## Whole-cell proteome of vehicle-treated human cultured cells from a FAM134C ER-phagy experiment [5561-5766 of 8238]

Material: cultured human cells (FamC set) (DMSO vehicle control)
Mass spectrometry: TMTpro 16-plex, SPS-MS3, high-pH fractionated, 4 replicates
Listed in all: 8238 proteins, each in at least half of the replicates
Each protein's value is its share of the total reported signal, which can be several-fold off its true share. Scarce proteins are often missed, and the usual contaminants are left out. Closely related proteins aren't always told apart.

PEF1 (Peflin) [Q9UBV8]: 31 ppm; RAD51B (DNA repair protein RAD51 homolog 2) [O15315]: 31 ppm; UBXN6 (UBX domain-containing protein 6) [Q9BZV1]: 31 ppm; NDUFA7 (NADH dehydrogenase [ubiquinone] 1 alpha subcomplex subunit 7) [O95182]: 31 ppm; MANBAL (Protein MANBAL) [Q9NQG1]: 30 ppm; HSD17B8 ((3R)-3-hydroxyacyl-CoA dehydrogenase) [Q92506]: 30 ppm; DCAKD (Dephospho-CoA kinase domain-containing protein) [Q8WVC6]: 30 ppm; MBOAT2 (Membrane-bound glycerophospholipid O-acyltransferase 2) [Q6ZWT7]: 30 ppm.
MAF1 (Repressor of RNA polymerase III transcription MAF1 homolog) [Q9H063]: 30 ppm; SLC16A3 (Monocarboxylate transporter 4) [O15427]: 30 ppm; ZHX3 (Zinc fingers and homeoboxes protein 3) [Q9H4I2]: 30 ppm; GTPBP2 (GTP-binding protein 2) [Q9BX10]: 30 ppm; CASP8AP2 (CASP8-associated protein 2) [Q9UKL3]: 30 ppm; IRS1 (Insulin receptor substrate 1) [P35568]: 30 ppm; MTFMT (Methionyl-tRNA formyltransferase, mitochondrial) [Q96DP5]: 30 ppm; RAD51 (DNA repair protein RAD51 homolog 1) [Q06609]: 30 ppm.
GMNN (Geminin) [O75496]: 30 ppm; MSRA (Mitochondrial peptide methionine sulfoxide reductase) [Q9UJ68]: 30 ppm; ATP6V1G1 (V-type proton ATPase subunit G 1) [O75348]: 30 ppm; NDUFB4 (NADH dehydrogenase [ubiquinone] 1 beta subcomplex subunit 4) [O95168]: 30 ppm; HLCS (Biotin--protein ligase) [P50747]: 30 ppm; PLEKHM1 (Pleckstrin homology domain-containing family M member 1) [Q9Y4G2]: 30 ppm; PALM3 (Paralemmin-3) [A6NDB9]: 30 ppm; SDC4 (Syndecan-4) [P31431]: 30 ppm.
FOXP1 (Forkhead box protein P1) [Q9H334]: 30 ppm; ST3GAL1 (CMP-N-acetylneuraminate-beta-galactosamide-alpha-2,3-sialyltransferase 1) [Q11201]: 30 ppm; BCL9 (B-cell CLL/lymphoma 9 protein) [O00512]: 30 ppm; ZNF292 (Zinc finger protein 292) [O60281]: 30 ppm; RMI1 (RecQ-mediated genome instability protein 1) [Q9H9A7]: 30 ppm; WIPF2 (WAS/WASL-interacting protein family member 2) [Q8TF74]: 30 ppm; CDK10 (Cyclin-dependent kinase 10) [Q15131]: 30 ppm; UBE2F (NEDD8-conjugating enzyme UBE2F) [Q969M7]: 30 ppm.
RABGAP1L (Rab GTPase-activating protein 1-like) [Q5R372]: 30 ppm; RAB24 (Ras-related protein Rab-24) [Q969Q5]: 30 ppm; NCKIPSD (NCK-interacting protein with SH3 domain) [Q9NZQ3]: 30 ppm; BNC2 (Zinc finger protein basonuclin-2) [Q6ZN30]: 30 ppm; SMIM20 (Small integral membrane protein 20) [Q8N5G0]: 30 ppm; DHX32 (Putative pre-mRNA-splicing factor ATP-dependent RNA helicase DHX32) [Q7L7V1]: 30 ppm; TRIM16 (Tripartite motif-containing protein 16) [O95361]: 30 ppm; RMND5A (E3 ubiquitin-protein transferase RMND5A) [Q9H871]: 30 ppm.
C11orf68 (UPF0696 protein C11orf68) [Q9H3H3]: 30 ppm; YIPF1 (Protein YIPF1) [Q9Y548]: 30 ppm; RIC1 (Guanine nucleotide exchange factor subunit RIC1) [Q4ADV7]: 30 ppm; INPP5B (Type II inositol 1,4,5-trisphosphate 5-phosphatase) [P32019]: 30 ppm; WDR47 (WD repeat-containing protein 47) [O94967]: 30 ppm; TNFAIP2 (Tumor necrosis factor alpha-induced protein 2) [Q03169]: 30 ppm; RERE (Arginine-glutamic acid dipeptide repeats protein) [Q9P2R6]: 30 ppm; NOL12 (Nucleolar protein 12) [Q9UGY1]: 30 ppm.
PLA2G4A (Cytosolic phospholipase A2) [P47712]: 30 ppm; IRAK1 (Interleukin-1 receptor-associated kinase 1) [P51617]: 30 ppm; ALG11 (GDP-Man:Man(3)GlcNAc(2)-PP-Dol alpha-1,2-mannosyltransferase) [Q2TAA5]: 30 ppm; TMEM205 (Transmembrane protein 205) [Q6UW68]: 30 ppm; CBX6 (Chromobox protein homolog 6) [O95503]: 30 ppm; DNAJC15 (DnaJ homolog subfamily C member 15) [Q9Y5T4]: 30 ppm; EYA3 (Protein phosphatase EYA3) [Q99504]: 30 ppm; ITGB3 (Integrin beta-3) [P05106]: 30 ppm.
PLCB1 (1-phosphatidylinositol 4,5-bisphosphate phosphodiesterase beta-1) [Q9NQ66]: 30 ppm; RAP1GAP2 (Rap1 GTPase-activating protein 2) [Q684P5]: 30 ppm; TPD52L1 (Tumor protein D53) [Q16890]: 30 ppm; DNAJA4 (DnaJ homolog subfamily A member 4) [Q8WW22]: 30 ppm; GALNS (N-acetylgalactosamine-6-sulfatase) [P34059]: 30 ppm; NUFIP1 (FMR1-interacting protein NUFIP1) [Q9UHK0]: 30 ppm; MXRA7 (Matrix-remodeling-associated protein 7) [P84157]: 30 ppm; CAV2 (Caveolin-2) [P51636]: 30 ppm.
SHROOM3 (Protein Shroom3) [Q8TF72]: 30 ppm; ZNF496 (Zinc finger protein 496) [Q96IT1]: 30 ppm; PRAG1 (Inactive tyrosine-protein kinase PRAG1) [Q86YV5]: 30 ppm; NIT1 (Deaminated glutathione amidase) [Q86X76]: 30 ppm; RAB4A (Ras-related protein Rab-4A) [P20338]: 30 ppm; RAB11FIP2 (Rab11 family-interacting protein 2) [Q7L804]: 29 ppm; CLCN3 (H(+)/Cl(-) exchange transporter 3) [P51790]: 29 ppm; DAP (Death-associated protein 1) [P51397]: 29 ppm.
SSH2 (Protein phosphatase Slingshot homolog 2) [Q76I76]: 29 ppm; LAMP2 (Lysosome-associated membrane glycoprotein 2) [P13473]: 29 ppm; DCBLD1 (Discoidin, CUB and LCCL domain-containing protein 1) [Q8N8Z6]: 29 ppm; SALL1 (Sal-like protein 1) [Q9NSC2]: 29 ppm; NR1H2 (Oxysterols receptor LXR-beta) [P55055]: 29 ppm; PTDSS1 (Phosphatidylserine synthase 1) [P48651]: 29 ppm; ETNK1 (Ethanolamine kinase 1) [Q9HBU6]: 29 ppm; CHMP3 (Charged multivesicular body protein 3) [Q9Y3E7]: 29 ppm.
SEC22A (Vesicle-trafficking protein SEC22a) [Q96IW7]: 29 ppm; SEPTIN8 (Septin-8) [Q92599]: 29 ppm; SELENOH (Selenoprotein H) [Q8IZQ5]: 29 ppm; NTHL1 (Endonuclease III-like protein 1) [P78549]: 29 ppm; CD40 (Tumor necrosis factor receptor superfamily member 5) [P25942]: 29 ppm; WDSUB1 (WD repeat, SAM and U-box domain-containing protein 1) [Q8N9V3]: 29 ppm; TMEM168 (Transmembrane protein 168) [Q9H0V1]: 29 ppm; CINP (Cyclin-dependent kinase 2-interacting protein) [Q9BW66]: 29 ppm.
ACP2 (Lysosomal acid phosphatase) [P11117]: 29 ppm; EPN2 (Epsin-2) [O95208]: 29 ppm; MARK3 (MAP/microtubule affinity-regulating kinase 3) [P27448]: 29 ppm; TOMM5 (Mitochondrial import receptor subunit TOM5 homolog) [Q8N4H5]: 29 ppm; OSMR (Oncostatin-M-specific receptor subunit beta) [Q99650]: 29 ppm; POTEJ (POTE ankyrin domain family member J) [P0CG39]: 29 ppm; MAST2 (Microtubule-associated serine/threonine-protein kinase 2) [Q6P0Q8]: 29 ppm; ANKRD2 (Ankyrin repeat domain-containing protein 2) [Q9GZV1]: 29 ppm.
AFTPH (Aftiphilin) [Q6ULP2]: 29 ppm; TMEM11 (Transmembrane protein 11, mitochondrial) [P17152]: 29 ppm; ZDHHC18 (Palmitoyltransferase ZDHHC18) [Q9NUE0]: 29 ppm; POLG2 (DNA polymerase subunit gamma-2) [Q9UHN1]: 29 ppm; NKIRAS2 (NF-kappa-B inhibitor-interacting Ras-like protein 2) [Q9NYR9]: 29 ppm; GIGYF1 (GRB10-interacting GYF protein 1) [O75420]: 29 ppm; HCFC2 (Host cell factor 2) [Q9Y5Z7]: 29 ppm; LIMD2 (LIM domain-containing protein 2) [Q9BT23]: 29 ppm.
CTSL (Procathepsin L) [P07711]: 29 ppm; TCEANC2 (Transcription elongation factor A N-terminal and central domain-containing protein 2) [Q96MN5]: 29 ppm; SELENOF (Selenoprotein F) [O60613]: 29 ppm; SNCA (Alpha-synuclein) [P37840]: 29 ppm; SDHAF3 (Succinate dehydrogenase assembly factor 3, mitochondrial) [Q9NRP4]: 29 ppm; TMEM147 (BOS complex subunit TMEM147) [Q9BVK8]: 29 ppm; TMT1B (Thiol S-methyltransferase TMT1B) [Q6UX53]: 29 ppm; FAM241A (Uncharacterized protein FAM241A) [Q8N8J7]: 29 ppm.
IFT25 (Intraflagellar transport protein 25 homolog) [Q9Y547]: 29 ppm; WDR41 (WD repeat-containing protein 41) [Q9HAD4]: 29 ppm; NSUN4 (5-cytosine rRNA methyltransferase NSUN4) [Q96CB9]: 29 ppm; NID1 (Nidogen-1) [P14543]: 29 ppm; MIF4GD (MIF4G domain-containing protein) [A9UHW6]: 29 ppm; ADI1 (Acireductone dioxygenase) [Q9BV57]: 29 ppm; WASF1 (Actin-binding protein WASF1) [Q92558]: 29 ppm; ATG5 (Autophagy protein 5) [Q9H1Y0]: 29 ppm.
TXNDC17 (Thioredoxin domain-containing protein 17) [Q9BRA2]: 29 ppm; USP25 (Ubiquitin carboxyl-terminal hydrolase 25) [Q9UHP3]: 29 ppm; FGF2 (Fibroblast growth factor 2) [P09038]: 29 ppm; SEC61B (Protein transport protein Sec61 subunit beta) [P60468]: 29 ppm; ZBTB8OS (Protein archease) [Q8IWT0]: 29 ppm; HSD17B7 (3-keto-steroid reductase/17-beta-hydroxysteroid dehydrogenase 7) [P56937]: 29 ppm; DIPK1A (Divergent protein kinase domain 1A) [Q5T7M9]: 29 ppm; PTTG1 (Securin) [O95997]: 29 ppm.
ATG4B (Cysteine protease ATG4B) [Q9Y4P1]: 29 ppm; INPP4A (Inositol polyphosphate-4-phosphatase type I A) [Q96PE3]: 28 ppm; LRCH2 (Leucine-rich repeat and calponin homology domain-containing protein 2) [Q5VUJ6]: 28 ppm; FCHSD2 (F-BAR and double SH3 domains protein 2) [O94868]: 28 ppm; ZNF646 (Zinc finger protein 646) [O15015]: 28 ppm; PYROXD1 (Pyridine nucleotide-disulfide oxidoreductase domain-containing protein 1) [Q8WU10]: 28 ppm; RASSF1 (Ras association domain-containing protein 1) [Q9NS23]: 28 ppm; SDSL (Serine dehydratase-like) [Q96GA7]: 28 ppm.
SLC26A6 (Solute carrier family 26 member 6) [Q9BXS9]: 28 ppm; NEMP1 (Nuclear envelope integral membrane protein 1) [O14524]: 28 ppm; EEPD1 (Endonuclease/exonuclease/phosphatase family domain-containing protein 1) [Q7L9B9]: 28 ppm; UBE2E1 (Ubiquitin-conjugating enzyme E2 E1) [P51965]: 28 ppm; RLIG1 (RNA ligase 1) [Q8N999]: 28 ppm; CTBP1 (C-terminal-binding protein 1) [Q13363]: 28 ppm; MRPL55 (Large ribosomal subunit protein mL55) [Q7Z7F7]: 28 ppm; GLI2 (Zinc finger protein GLI2) [P10070]: 28 ppm.
CUEDC2 (CUE domain-containing protein 2) [Q9H467]: 28 ppm; SP2 (Transcription factor Sp2) [Q02086]: 28 ppm; PIP4K2B (Phosphatidylinositol 5-phosphate 4-kinase type-2 beta) [P78356]: 28 ppm; MED21 (Mediator of RNA polymerase II transcription subunit 21) [Q13503]: 28 ppm; WIPI2 (WD repeat domain phosphoinositide-interacting protein 2) [Q9Y4P8]: 28 ppm; PBXIP1 (Pre-B-cell leukemia transcription factor-interacting protein 1) [Q96AQ6]: 28 ppm; LCOR (Ligand-dependent corepressor) [Q96JN0]: 28 ppm; HJURP (Holliday junction recognition protein) [Q8NCD3]: 28 ppm.
HAGHL (Hydroxyacylglutathione hydrolase-like protein) [Q6PII5]: 28 ppm; PLEKHF1 (Pleckstrin homology domain-containing family F member 1) [Q96S99]: 28 ppm; CASP4 (Caspase-4) [P49662]: 28 ppm; NCOA6 (Nuclear receptor coactivator 6) [Q14686]: 28 ppm; LSM3 (U6 snRNA-associated Sm-like protein LSm3) [P62310]: 28 ppm; PTTG1IP (Pituitary tumor-transforming gene 1 protein-interacting protein) [P53801]: 28 ppm; CADM4 (Cell adhesion molecule 4) [Q8NFZ8]: 28 ppm; FAM171A1 (Protein FAM171A1) [Q5VUB5]: 28 ppm.
DGKD (Diacylglycerol kinase delta) [Q16760]: 28 ppm; REL (Proto-oncogene c-Rel) [Q04864]: 28 ppm; DOCK9 (Dedicator of cytokinesis protein 9) [Q9BZ29]: 28 ppm; ARPP19 (cAMP-regulated phosphoprotein 19) [P56211]: 28 ppm; TRAPPC6B (Trafficking protein particle complex subunit 6B) [Q86SZ2]: 28 ppm; RAPGEF1 (Rap guanine nucleotide exchange factor 1) [Q13905]: 28 ppm; CDO1 (Cysteine dioxygenase type 1) [Q16878]: 28 ppm; ATP7A (Copper-transporting ATPase 1) [Q04656]: 28 ppm.
CDH4 (Cadherin-4) [P55283]: 28 ppm; PLD2 (Phospholipase D2) [O14939]: 28 ppm; CEP120 (Centrosomal protein of 120 kDa) [Q8N960]: 28 ppm; MRPL43 (Large ribosomal subunit protein mL43) [Q8N983]: 28 ppm; TAB2 (TGF-beta-activated kinase 1 and MAP3K7-binding protein 2) [Q9NYJ8]: 28 ppm; PTPRJ (Receptor-type tyrosine-protein phosphatase eta) [Q12913]: 28 ppm; RPE (Ribulose-phosphate 3-epimerase) [Q96AT9]: 28 ppm; SLC12A9 (Solute carrier family 12 member 9) [Q9BXP2]: 28 ppm.
RAD51C (DNA repair protein RAD51 homolog 3) [O43502]: 28 ppm; TTL (Tubulin--tyrosine ligase) [Q8NG68]: 28 ppm; PDSS2 (All trans-polyprenyl-diphosphate synthase PDSS2) [Q86YH6]: 28 ppm; JAGN1 (Protein jagunal homolog 1) [Q8N5M9]: 28 ppm; APOBEC3F (DNA dC->dU-editing enzyme APOBEC-3F) [Q8IUX4]: 28 ppm; CD58 (Lymphocyte function-associated antigen 3) [P19256]: 28 ppm; GTPBP3 (5-taurinomethyluridine-[tRNA] synthase subunit GTPB3, mitochondrial) [Q969Y2]: 28 ppm; TMEM167B (Protein kish-B) [Q9NRX6]: 28 ppm.
ZNF22 (Zinc finger protein 22) [P17026]: 28 ppm; INO80B (INO80 complex subunit B) [Q9C086]: 28 ppm; ZBTB14 (Zinc finger and BTB domain-containing protein 14) [O43829]: 28 ppm; EIPR1 (EARP and GARP complex-interacting protein 1) [Q53HC9]: 28 ppm; FPGT (Fucose-1-phosphate guanylyltransferase) [O14772]: 28 ppm; KGD4 (Alpha-ketoglutarate dehydrogenase component 4) [P82909]: 28 ppm; NUDT19 (Acyl-coenzyme A diphosphatase NUDT19) [A8MXV4]: 28 ppm; NCOA2 (Nuclear receptor coactivator 2) [Q15596]: 27 ppm.
SZRD1 (SUZ RNA-binding domain-containing) [Q7Z422]: 27 ppm; ANKRD54 (Ankyrin repeat domain-containing protein 54) [Q6NXT1]: 27 ppm; CSNK1E (Casein kinase I isoform epsilon) [P49674]: 27 ppm; CENPS (Centromere protein S) [Q8N2Z9]: 27 ppm; OARD1 (ADP-ribose glycohydrolase OARD1) [Q9Y530]: 27 ppm; UHRF2 (E3 ubiquitin-protein ligase UHRF2) [Q96PU4]: 27 ppm; TSPO (Translocator protein) [P30536]: 27 ppm; MGAT4B (Alpha-1,3-mannosyl-glycoprotein 4-beta-N-acetylglucosaminyltransferase B) [Q9UQ53]: 27 ppm.
PIK3CA (Phosphatidylinositol 4,5-bisphosphate 3-kinase catalytic subunit alpha isoform) [P42336]: 27 ppm; KDELR1 (ER lumen protein-retaining receptor 1) [P24390]: 27 ppm; TOR1B (Torsin-1B) [O14657]: 27 ppm; IMMP2L (Mitochondrial inner membrane protease subunit 2) [Q96T52]: 27 ppm; MED27 (Mediator of RNA polymerase II transcription subunit 27) [Q6P2C8]: 27 ppm; GATAD1 (GATA zinc finger domain-containing protein 1) [Q8WUU5]: 27 ppm.